**LOC_Os12g05650 (ACT domain-containing protein ACR) in Oryza sativa**

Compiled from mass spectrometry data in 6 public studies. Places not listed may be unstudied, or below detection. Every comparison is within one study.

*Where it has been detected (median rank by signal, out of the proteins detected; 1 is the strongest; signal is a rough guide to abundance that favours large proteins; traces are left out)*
* leaf (Oryza sativa with Magnaporthe oryzae) [#430 of 2300 (1 study)]
* leaf [#910 of 4500 (4 studies, 290 to 1800)]
* anther [#1300 of 2000 (1 study)]
* shoot [#2000 of 4300 (1 study)]
* shoot (Oryza sativa with Rhizoctonia solani) [#2100 of 4300 (1 study)]